aro-8 Phospho-2-dehydro-3-deoxyheptonate aldolase, Neurospora crassa

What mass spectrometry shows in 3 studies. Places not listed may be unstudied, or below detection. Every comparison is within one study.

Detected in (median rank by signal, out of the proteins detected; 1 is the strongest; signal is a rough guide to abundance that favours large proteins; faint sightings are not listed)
- mycelium: #380 of 3600 (1 study)
- cultured cells: #420 of 3200 (2 studies, 360 to 480)
- conidia: #680 of 3600 (1 study)